## Danio rerio ankhb – Progressive ankylosis protein homolog B [P58368]

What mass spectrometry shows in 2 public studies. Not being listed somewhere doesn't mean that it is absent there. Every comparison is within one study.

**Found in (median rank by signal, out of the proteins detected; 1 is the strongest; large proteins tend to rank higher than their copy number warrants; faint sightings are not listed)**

PAC2 cells: #4100 of 6400 (1 study)

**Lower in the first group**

day 28 (late stationary phase) vs day 4 (early exponential phase), in zebrafish PAC2 embryonic cell line cultured cells: 1.6x (n=3)

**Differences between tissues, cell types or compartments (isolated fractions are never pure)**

lens nucleus vs lens cortex, in lens of adult wild-type AB zebrafish: 6.3x higher (n=3)